## aps-1 (AP complex subunit sigma), Caenorhabditis elegans [O16369]

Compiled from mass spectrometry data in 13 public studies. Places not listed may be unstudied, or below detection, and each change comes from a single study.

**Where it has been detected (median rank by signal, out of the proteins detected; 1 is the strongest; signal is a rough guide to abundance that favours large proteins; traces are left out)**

- embryo; #1200 of 1900 (1 study)
- whole body; #2000 of 5100 (4 studies, 1500 to 2800)
- whole animal; #2300 of 5500 (2 studies)
- whole organism; #2900 of 5100 (3 studies, 1400 to 3100)

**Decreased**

- day 5 vs day 1 of adulthood, wild type, in whole adult C. elegans worms: 4.7× (n=4)
- daf-2(e1370) vs wild type, both at day 15 of adulthood, in whole adult C. elegans worms: 4.1× (n=4)

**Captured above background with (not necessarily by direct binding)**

- Sip1 pull-down vs pre-immune serum control, at 20 °C, in antiserum co-immunoprecipitations from lysate of mixed-stage Caenorhabditis elegans worms: 2.8× (n=3)
- Hsp16.2 pull-down vs pre-immune serum control, at 20 °C, in antiserum co-immunoprecipitations from lysate of mixed-stage Caenorhabditis elegans worms: 2.4× (n=3)
- ENDU-2::EGFP pull-down vs control pull-down, in anti-GFP immunoprecipitates from Caenorhabditis elegans animals: quantified only in ENDU-2 IP (n=2)

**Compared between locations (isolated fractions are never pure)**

- gonad vs intestine, tissue pooled from five worms, in Caenorhabditis elegans: 2.7× lower (n=4)